**Fecal metabolites of specific-pathogen-free compared with germ-free C57BL/6 mice (C18 negative-mode LC-MS)**

Fecal pellets from adult C57BL/6 mice with a complex specific-pathogen-free microbiota were compared with pellets from germ-free mice. Each group includes a female and a male cage. Metabolites were measured by untargeted reversed-phase LC-MS in negative ion mode. Gut bacteria deconjugate taurine-linked bile acids and convert primary bile acids into secondary ones such as deoxycholic acid, and they also ferment aromatic amino acids.

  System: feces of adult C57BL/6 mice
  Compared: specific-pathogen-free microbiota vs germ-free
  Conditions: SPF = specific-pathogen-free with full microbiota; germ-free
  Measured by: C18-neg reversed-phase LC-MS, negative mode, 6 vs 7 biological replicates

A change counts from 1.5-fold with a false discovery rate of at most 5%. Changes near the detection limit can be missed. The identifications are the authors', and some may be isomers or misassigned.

Of 80 compounds compared, 22 were higher and 18 lower in “SPF” than in “germ-free”.

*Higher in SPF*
  beta-Muricholic acid [2700x]
  Deoxycholic acid [1200x]
  Taurodeoxycholic acid [95x]
  Phenyllactic acid [50x]
  4-Hydroxyphenylacetic acid [39x]
  Lipoxin A5 [19x]
  Phenylalanocholic acid [11x]
  Resolvin E1 [11x]
  Indoleacetic acid [5.3x]
  3-Hydroxyhexanoic acid [3.8x]
  2-Hydroxypalmitic acid [3.1x]
  Mandelic acid [3.1x]
  Sebacic acid [2.5x]
  Levulinic acid [2.4x]
  N-Formylmethionine [2.2x]
  Docosapentaenoic acid [2x]
  9,10-DiHOME [1.8x]
  3-Hydroxyoctanoic acid [1.7x]
  12,13-DiHOME [1.7x]
  Palmitoylethanolamide [1.6x]
  11-Methyllauric acid [1.6x]
  2-Hydroxyoleic acid [1.6x]

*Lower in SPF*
  Ribothymidine [33x]
  Taurochenodeoxycholic acid [32x]
  Taurocholic acid [26x]
  Porphobilinogen [22x]
  N-Acetylalanine [10x]
  Taurohyodeoxycholic acid or Tauroursodeoxycholic acid [9.1x]
  Tauro-alpha-muricholic acid or Tauro-beta-muricholic acid [6.9x]
  LPC O-16:0 [4.3x]
  Hexose [3.1x]
  Capric acid [2.4x]
  Myristic acid [2.1x]
  Palmitic acid [2.1x]
  Nonadecanoic acid [2x]
  Tetradecanedioic acid [1.7x]
  Eicosenoic acid [1.6x]
  Lauric acid [1.6x]
  Stearic acid [1.6x]
  Arachidonic acid [1.5x]

The bile acid pool shifts strongly: deoxycholic and beta-muricholic acid rise by orders of magnitude, while taurocholic, taurochenodeoxycholic and other primary taurine-conjugated bile acids fall (the secondary conjugate taurodeoxycholic acid rises). Bacterial aromatic amino acid products such as phenyllactic, 4-hydroxyphenylacetic and indoleacetic acid also increase.